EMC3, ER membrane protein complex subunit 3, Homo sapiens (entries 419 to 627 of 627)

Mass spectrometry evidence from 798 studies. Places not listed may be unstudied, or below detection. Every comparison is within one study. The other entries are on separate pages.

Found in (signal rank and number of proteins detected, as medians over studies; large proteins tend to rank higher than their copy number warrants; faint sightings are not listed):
OCI-Ly1 cells: #4100 of 7900 (1 study)
iPSC-derived neural cells: #4200 of 8300 (1 study)
pancreatic tumor: #4200 of 8200 (2 studies, 2600 to 5800)
GSC456 glioblastoma stem cells: #3900 of 7000 (1 study)
transplanted colon organoids: #3200 of 4700 (1 study)
liver spheroids: #3600 of 5900 (1 study)
A549-ACE2 cells (Homo sapiens with Severe acute respiratory syndrome-related coronavirus): #3500 of 5700 (1 study)
tumor: #3700 of 6200 (1 study)
Ishikawa cells: #3400 of 5400 (2 studies, 2500 to 4400)
U1 cells (Homo sapiens with Human immunodeficiency virus 1): #3800 of 6400 (1 study)
A431 cells: #4200 of 7900 (3 studies, 2000 to 5500)
OE33 cells: #3500 of 5500 (1 study)
exocrine pancreas parenchyma: #3700 of 5900 (1 study)
pericytes: #3900 of 6500 (1 study)
organotypic epidermis: #4000 of 6700 (1 study)
KBM-7 cells: #4200 of 7500 (1 study)
kidney cortex: #3800 of 6200 (1 study)
sperm: #3400 of 5000 (3 studies, 3400 to 4700)
DKFZ-BT40 cells: #3700 of 5600 (1 study)
MM.1S cells: #4000 of 6800 (3 studies, 2700 to 4700)
BLM cells: #4300 of 7700 (1 study)
KG-1 cells: #3800 of 6000 (1 study)
KG-1a cells: #3800 of 6000 (1 study)
H4 cells: #3500 of 5100 (1 study)
bronchial epithelial cells: #3600 of 5500 (1 study)
colon organoids: #3600 of 5400 (2 studies, 2300 to 5000)
hippocampal graft (Homo sapiens with Mus musculus): #4300 of 7600 (1 study)
cerebral cortex: #3900 of 6100 (2 studies, 3600 to 4200)
SD-1 cells: #3800 of 5700 (1 study)
low-grade serous ovarian carcinoma cell lines: #3700 of 5500 (1 study)
lentoid bodies: #4700 of 8700 (1 study)
medulloblastoma: #4400 of 7700 (2 studies, 3900 to 4900)
HEK293T cells (Homo sapiens with Severe acute respiratory syndrome coronavirus 2): #3600 of 5200 (1 study)
aortic smooth muscle cells: #3600 of 5300 (1 study)
NCI-H292 cells: #3900 of 6000 (1 study)
PNT1A cells: #3700 of 5300 (1 study)
HaCaT cells (Homo sapiens with Human alphaherpesvirus 1): #3800 of 5800 (1 study)
PL-21 cells: #3800 of 5700 (1 study)
RCC4 cells: #4000 of 6300 (1 study)
OCI-AML5 cells: #3900 of 5900 (1 study)
skin tumor: #4100 of 6500 (1 study)
SK-N-BE(2) cells (Homo sapiens with Human alphaherpesvirus 3): #3800 of 5600 (1 study)
bronchial epithelial cells (Homo sapiens with Severe acute respiratory syndrome coronavirus 2): #3700 of 5400 (1 study)
SW620 cells: #4200 of 6800 (3 studies, 2500 to 4900)
NB4 cells: #4000 of 6000 (1 study)
bronchial epithelial cells (Homo sapiens with Severe acute respiratory syndrome-related coronavirus): #3800 of 5400 (1 study)
prostate cancer organoids: #4300 of 7100 (1 study)
Kasumi-1 cells: #4000 of 5900 (1 study)
iPSC-derived myoblasts: #3900 of 5700 (1 study)
HCT116 cells: #4300 of 7000 (12 studies, middle half 3600 to 4700)
stem cell-derived cerebral organoids: #3900 of 5600 (1 study)
Mast97 cells: #4900 of 8700 (1 study)
KM12SM cells: #4300 of 6700 (1 study)
SIG-M5 cells: #4000 of 5800 (1 study)
MAST109 cells: #4900 of 8700 (1 study)
MFM223 and MDA-MB-231 cells: #4300 of 6900 (1 study)
KCNR cells: #4900 of 8700 (1 study)
pericytes (Homo sapiens with Human immunodeficiency virus 1 with Severe acute respiratory syndrome coronavirus 2): #4200 of 6500 (1 study)
SK-MEL-147 cells: #4700 of 8000 (1 study)
BJ-5ta cells: #4300 of 6400 (1 study)
cervical squamous cell carcinoma cells: #4200 of 6300 (1 study)
NALM-6 cells: #4800 of 8100 (1 study)
KM12C cells: #4400 of 6800 (1 study)
pericytes (Homo sapiens with Severe acute respiratory syndrome coronavirus 2): #4400 of 6500 (1 study)
colorectal tumor: #5400 of 10000 (1 study)
medulloblastoma tumor: #5000 of 8300 (1 study)
LS180 cells: #5700 of 11000 (1 study)
Flp-In 293 cells: #4800 of 7700 (1 study)
colon goblet cells: #4500 of 6800 (1 study)
K029A cells: #4500 of 6600 (1 study)
IMR-90 cells: #4800 of 7500 (1 study)
VCaP cells: #4700 of 7100 (1 study)
QBI-293 cells: #4700 of 7000 (1 study)
lymphoma cell lines: #5500 of 9100 (1 study)
iPSC-derived astrocytes (Homo sapiens with JC polyomavirus): #5000 of 7600 (1 study)
EBC-1 cells: #4900 of 7100 (1 study)
melanoma: #5100 of 7400 (2 studies)
MD55A3 cells: #5300 of 7700 (1 study)
head and neck squamous cell carcinoma tumor: #6000 of 9200 (1 study)

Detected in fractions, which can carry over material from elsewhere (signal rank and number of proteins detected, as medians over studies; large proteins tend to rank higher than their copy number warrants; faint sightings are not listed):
lung adenocarcinoma cell lines, membranes: #260 of 2200 (1 study)
P493-6 cells, membranes: #300 of 2700 (1 study)
SHEP21N cells, membranes: #340 of 3200 (1 study)
HEK293T cells, REEP5-positive ER membrane vesicles: #400 of 3700 (1 study)
NGP cells, plasma membrane: #540 of 5500 (1 study)
Kelly cells, plasma membrane: #470 of 3400 (1 study)
NB-EBC1 cells, plasma membrane: #600 of 5000 (1 study)
NLF cells, plasma membrane: #620 of 4300 (1 study)
MCF7 cells, membrane and organelle fraction: #430 of 1800 (1 study)
dermal fibroblasts, extracellular matrix: #390 of 1400 (1 study)
neuroblastoma xenograft, plasma membrane: #690 of 4300 (1 study)
HEK293T cells, mitochondria: #560 of 2800 (2 studies, 550 to 570)
HEK293F cells, microsomes: #640 of 3500 (1 study)
IMR-5 cells, plasma membrane: #730 of 4500 (1 study)
metastatic melanoma tissue, extracellular vesicles: #850 of 6000 (1 study)
PNT2 cells, membranes: #610 of 3000 (1 study)
SH-SY5Y cells, plasma membrane: #780 of 4600 (1 study)
trophectoderm stem cells, nanovesicles: #580 of 2100 (1 study)
SK-N-BE(2)-C cells, plasma membrane: #950 of 4900 (1 study)
brain white matter, myelin: #930 of 4600 (1 study)
SK-N-AS cells, plasma membrane: #930 of 4400 (1 study)
A549 cells, early endosomes (Homo sapiens with Influenza A virus): #1400 of 7400 (1 study)
HEK293 cells, mitochondria: #1500 of 7000 (2 studies, 1100 to 1900)
glioblastoma cells, mitochondria-associated membranes: #1500 of 7500 (1 study)
NBL-S cells, plasma membrane: #1300 of 4800 (1 study)
iPSC-derived cardiac fibroblast matrix, decellularized extracellular matrix: #1400 of 5700 (1 study)
rhabdomyosarcoma cells, membranes: #1200 of 4500 (1 study)
retinal pigment epithelium, mitochondria-enriched fraction: #1200 of 4100 (1 study)
HEK293T cells, microsomes: #1800 of 6400 (1 study)
A549 cells, late endosomes (Homo sapiens with Influenza A virus): #2000 of 7200 (1 study)

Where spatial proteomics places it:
endoplasmic reticulum: U2OS cells, Flp-In 293 cells, MRC-5 cells, fibroblasts, liver, HEK293 cells, SGBS adipocytes, THP-1 cells, iNeurons, CFBE41o- cells, A549 cells

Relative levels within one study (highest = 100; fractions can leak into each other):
thyroid cancer cells 100, breast cancer cell lines 81, central nervous system cancer cell lines 81, upper aerodigestive tract cancer cell lines 75, down to haematopoietic and lymphoid cancer cell lines 44
HL-60 cells 100, ML-2 cells 86, SD-1 cells 61, KG-1a cells 58, down to PLB-985 cells 32
SU.86.86 cells 100, KYSE-270 cells 71, COR-L24 cells 49
PNT2 cells membranes 100, Caco-2 cells membranes 48, SK-BR-3 cells membranes 19
fractions of trophectoderm stem cells: nanovesicles 100, whole 15
MCF7 cells 100, LPS141 cells 71, SK-MEL-2 cells 62, NCI-H1975 cells 58, down to SK-MEL-147 cells 37
AsPC-1 cells 100, HPAC cells 64, MIA PaCa-2 cells 47, SW1990 cells 47, down to Panc 10.05 cells 8
fractions of HEK293T cells: REEP5-positive ER membrane vesicles 100, microsomes 15, whole 8
fractions of HEK293T cells: SEC61b-positive ER membrane vesicles 100, microsomes 15, whole 9
fractions of MDA-MB-231 cells: large extracellular vesicles 100, motile vesicles 90, blebbisomes 85, small extracellular vesicles 3

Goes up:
primary B cells isolated from human peripheral blood and cultured | EBV infection (2 days) vs uninfected | 1.4x (n=3)
primary B cells isolated from human peripheral blood and cultured | EBV infection (4 days) vs uninfected | 2.1x (n=3)
primary B cells isolated from human peripheral blood and cultured | EBV infection (7 days) vs uninfected | 2.2x (n=3)
primary B cells isolated from human peripheral blood and cultured | EBV infection (14 days) vs uninfected | 2.3x (n=3)
primary B cells isolated from human peripheral blood and cultured | EBV infection (28 days) vs uninfected | 2.6x (n=3)
extracellular vesicles isolated from the interstitium of human colon tissue | colon tumour vs non-tumour mucosa | 1.8x (n=10)
10-week cortical organoids differentiated from human induced pluripotent stem cells vs human induced pluripotent stem cells (UCLiOO017-A-1 line) | cortical organoids (BrainPhys medium) vs undifferentiated iPSCs | 1.8x (n=3)
cultured human cells | covalent PIN1 inhibitor CL41 vs DMSO | 1.6x (n=2)
cultured human cells | covalent PIN1 inhibitor CL71 vs DMSO | 1.4x (n=2)
cultured human cells (FamC set) | Torin plus ATR inhibitor vs Torin alone | 1.4x (n=4)
cultured human cells (FamB set) | Torin plus ATR inhibitor vs Torin alone | 1.3x (n=4)
human neocortex-derived neuroepithelial stem cell cultures | 30 days of differentiation vs undifferentiated stem cells | 1.5x (n=3)
human neocortex-derived neuroepithelial stem cell cultures | 60 days of differentiation vs undifferentiated stem cells | 1.6x (n=3)
human neocortex-derived neuroepithelial stem cell cultures | 120 days of differentiation vs undifferentiated stem cells | 1.9x (n=2)
pan-cytokeratin-positive keratinocytes laser-microdissected from FFPE skin biopsies of people | toxic epidermal necrolysis vs healthy skin | 1.5x (n=5)
human HCT116 colorectal cancer cells | BRG1 knockout after 8 months vs early time point | 1.4x (n=2)
human HEK293T cells | MG132 vs DMSO in cysteine-free medium | quantified only in MG132 cys-free (n=4)
human HT29 colorectal cancer cells | PHD2 and GSTP1 double knockout vs control | 1.5x (n=3)
NP-40-insoluble fraction of human IMR90 lung fibroblasts | replicative senescent vs proliferative, both ATP-supplemented | 1.5x (n=4)
day-12 induced neurons derived from human H9 embryonic stem cells | FAM134A/B/C triple knockout vs wild type | 1.3x (n=3)
day-12 induced neurons derived from human H9 embryonic stem cells | FAM134A/B/C and TEX264 quadruple knockout vs wild type | 1.3x (n=3)
day-12 induced neurons derived from human H9 embryonic stem cells | FAM134A/B/C, TEX264 and CCPG1 quintuple knockout vs wild type | 1.4x (n=3)
human KOLF2.1J iPSCs differentiated into neurons in culture | day 7 of neuronal differentiation vs undifferentiated iPSCs | 1.6x (n=5)
human NGN3-inducible iPSC-derived neurons (NGN3m line) differentiated in culture | day 5 vs day 3 of doxycycline-induced NGN3 differentiation | 1.6x (n=3)
human Ff-I01 iPSCs differentiated into hepatocyte-like cells in 2D culture | day 4 of differentiation vs day 0 iPSCs | 2.5x (n=2)
human Ff-I01 iPSCs differentiated into hepatocyte-like cells in 2D culture | day 7 of differentiation vs day 0 iPSCs | 3.6x (n=3)
human Ff-I01 iPSCs differentiated into hepatocyte-like cells in 2D culture | day 9 of differentiation vs day 0 iPSCs | 3.3x (n=3)
human Ff-I01 iPSCs differentiated into hepatocyte-like cells in 2D culture | day 11 of differentiation vs day 0 iPSCs | 2.6x (n=3); this study has 3 more such comparisons
liver tissue from patients with hepatocellular carcinoma | hepatocellular carcinoma tumor vs adjacent non-tumor tissue | 1.6x (n=124)
formalin-fixed paraffin-embedded liver tissue from patients with hepatocellular carcinoma | lymphocyte-rich hepatocellular carcinoma vs adjacent normal tissue | 2.6x (n=13)
immune cell-depleted cell pellets (tumor, hepatocyte and stromal cells) from liver tissue of patients with hepatocellular carcinoma | hepatocellular carcinoma tumor vs adjacent non-tumorous liver | 2x (n=29)
human MDA-MB-435 cells | CPYPP (10 µM, 24 h) vs untreated | 1.7x (n=2)
WHO grade I meningioma tumour tissue from patients | formalin-fixed paraffin-embedded vs fresh frozen preservation | 1.8x (n=8)
human pancreatic ductal adenocarcinoma cells | JWJ-01-306 (5 days) vs DMSO | 1.5x (n=3)
human pancreatic ductal adenocarcinoma cells | sotorasib plus JWJ-01-306 vs sotorasib alone (5 days) | 1.5x (n=3)
human PaTu-8902 pancreatic cancer cells | 5 uM brequinar (7 days) vs DMSO | 1.3x (n=3)
human ReNcell neural stem cells differentiated into neurons | day 18 vs day 0 of neuronal induction, 3D culture | 1.5x (n=2)
in vitro differentiated human SGBS adipocytes | 10 µM TBBPA vs DMSO (8 days) | 1.7x (n=4)
human SH-SY5Y neuroblastoma cells | retinoic acid in 10% FBS for 6 days vs undifferentiated | 3.6x (n=3)
human SH-SY5Y neuroblastoma cells | retinoic acid then retinoic acid plus TPA in 10% FBS for 6 days vs undifferentiated | 2.9x (n=3)
human SH-SY5Y neuroblastoma cells | retinoic acid in 3% FBS for 6 days vs undifferentiated | 3.3x (n=3)
human SH-SY5Y neuroblastoma cells | differentiation for 10 days vs undifferentiated, wild type | 1.6x (n=3)
PMA-differentiated human THP-1 macrophages vs human THP-1 cells | PMA-differentiated M0 macrophages vs undifferentiated THP-1 monocytes | 2.1x (n=3)
human U1 promonocytic cells latently infected with HIV-1 | DON plus prostratin vs untreated | 1.3x (n=3)
human U251 glioblastoma cells under continuous temozolomide treatment | temozolomide for 6 days vs untreated | 1.6x (n=5)
human U937 promonocytic cells | DON plus prostratin vs untreated | 1.4x (n=3)
tissue-engineered human veins | reconditioning with whole blood vs decellularized | 2x (n=15)

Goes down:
human 22Rv1 prostate cancer cells vs human RWPE-1 benign prostate epithelial cells | 22Rv1 prostate cancer cells vs benign RWPE-1 cells, both in MEM | 2x (n=3)
cultured human cells (FamC set) | Torin vs DMSO | 1.5x (n=4)
human HT-29 colorectal adenocarcinoma cells | 25 µM mitragynine (24 h) vs DMSO vehicle | 2.9x (n=5)
human HT-29 colorectal adenocarcinoma cells | 50 µM mitragynine (24 h) vs DMSO vehicle | 2.1x (n=5)
kidney organoids differentiated from human induced pluripotent stem cells | day 34 vs day 22 of differentiation | 1.5x (n=3)
human MDA-MB-231 triple-negative breast cancer cells | radioresistant vs parental (radiosensitive) | 1.7x (n=3)
human MM.1S multiple myeloma cells | E14 (1 µM, 18 h) vs DMSO | 2.7x (n=4)
human PC-3 prostate cancer cells | β-boswellic acid (50 µM, 48 h) vs untreated | 1.6x (n=3)

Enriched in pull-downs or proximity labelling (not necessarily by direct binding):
anti-HA pull-downs of ER-enriched post-mitochondrial fractions from human A549 cells | calnexin-HA pull-down vs untagged-cell pull-down, mock-infected | quantified only in CNX-HA mock (n=6)
streptavidin pull-downs of biotinylated proteins from human cells expressing TurboID constructs | TurboID-KCNK3 pull-down vs YFP or empty-vector control | quantified only in TurboID-KCNK3 (n=4)
streptavidin pull-downs from human cultured cells expressing BirA*-Flag fusions | PHB2-BirA*-Flag pull-down vs BirA*-Flag alone | 3.4x (n=3)
GFP pull-downs from human cultured epithelial cells | TXNDC15-GFP pull-down vs control IP | 190x (n=2)
streptavidin pull-downs of biotinylated proteins from human HEK293 cells | TurboID-CFTR WT pull-down vs non-transfected cells | quantified only in TurboID-CFTR WT (n=4)
streptavidin pull-downs of biotinylated proteins from human HEK293 cells expressing split-TurboID constructs | RAB5C-SAMM50 split-TurboID vs SAMM50 C-terminal half alone, both with Twinkle K319E expression | quantified only in RAB5C-SAMM50 split (n=4)
anti-GFP BiCAP pull-downs from human HEK293T cells co-expressing V1 and V2 constructs | FAM134B BiCAP pull-down vs control vector pull-down | 4.3x (n=3)
anti-GFP BiCAP pull-downs from human HEK293T cells co-expressing V1 and V2 constructs | FAM134B BiCAP pull-down vs control vector pull-down, both with Torin 1 | 3.6x (n=3)
streptavidin pull-downs of biotinylated proteins from human HEK293T cells transiently expressing APEX2 fusion proteins | GPER1-APEX2 with estradiol vs APEX2-NES control | 6.9x (n=3)
Af1521 macrodomain pull-downs from human HEK293T cells expressing YFP-PARP14 vs empty control-bead pull-downs from human HEK293T cells expressing YFP-PARP14 | Af1521 beads vs empty beads, with macrodomain 1 mutant PARP14 expressed | quantified only in MD1 Af1521 (n=5, technical repeats)
anti-myc pull-downs from human HEK293T cells | EMC1-myc (Bpa variants) pull-down vs empty vector control | 2.9x (n=4)
streptavidin pull-downs of biotinylated proteins from human MRC-5/hTERT lung fibroblasts expressing TurboID fusions | STAT1-TurboID vs TurboID-GFP, no IFN-α2 | quantified only in STAT1 0 min (n=3)
streptavidin pull-downs of biotinylated proteins from human MRC-5/hTERT lung fibroblasts expressing TurboID fusions | STAT1-TurboID vs TurboID-GFP, both with IFN-α2 for 20 min | quantified only in STAT1 20 min (n=3)
streptavidin pull-downs from human cells with doxycycline-induced NRAS Q61R expression after 14 days of senescence induction | 673A-Ald probe pull-down vs DMSO no-probe control | quantified only in 673A-Ald probe (n=4)
BioID proximity-labelled proteins from human T-REx HEK293 cells | Env BioID vs negative control | 6.1x (n=4)
BioID proximity-labelled proteins from human T-REx HEK293 cells | NS2A BioID vs negative control | 16x (n=3)
BioID proximity-labelled proteins from human T-REx HEK293 cells | NS2B BioID vs negative control | 11x (n=4)
BioID proximity-labelled proteins from human T-REx HEK293 cells | NS4A BioID vs negative control | 18x (n=4)
BioID proximity-labelled proteins from human T-REx HEK293 cells | NS4B BioID vs negative control | 16x (n=4)

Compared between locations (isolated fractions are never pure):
Homo sapiens A549 cells | late vs early endosomes, infected without amphotericin B | 1.6x lower (n=3)
extracellular vesicles isolated by density gradient from postmortem brain tissue of individuals with Alzheimer's disease | density fraction 7 (mitochondria-enriched EVs) vs fraction 4 (endo-lysosomal-enriched EVs) | 2.6x higher (n=8)
Homo sapiens CD4+ T cells | membrane/organelle fraction vs cytosol, resting cells | 3.4x higher (n=3)
cortical brain tissue of healthy adult humans | isolated cerebral vessels vs bulk cortical tissue | 9.3x higher (n=4)
Homo sapiens | foreskin fibroblasts vs H9 embryonic stem cells | 1.4x higher (n=3)
Homo sapiens HBMEC/ciB cells | plasma membrane vs crude membrane in HBMEC/ciB cells | 1.6x lower (n=3)
Homo sapiens hCMEC/D3 cells | plasma membrane vs crude membrane in hCMEC/D3 cells | 1.5x lower (n=3)
Homo sapiens | HCT116 vs HCT15 cells, both with BSA vehicle | 3.3x lower (n=6)
Homo sapiens HEK293F cells | nuclear fraction vs cytoplasmic fraction | 1.5x higher (n=4)
human HEK293T cells expressing cleavable epitope-tagged REEP5 | microsomes vs cell lysate | 1.8x higher (n=3)
Homo sapiens iPSC-derived cortical neurons | neurites vs somata, wild-type ZNF804A | 1.6x lower (n=5)
Homo sapiens | KURAMOCHI vs CAOV3 cells | 1.7x lower (n=6)
extracellular vesicles from human MDA-MB-231 breast cancer cells | MoVes vs small EVs | 34x higher (n=3)
human neural stem cells | nucleus vs cytosol | 1.9x higher (n=4)
Homo sapiens trophectoderm stem cells | extruded nanovesicles vs whole cell lysate | 4x higher (n=5)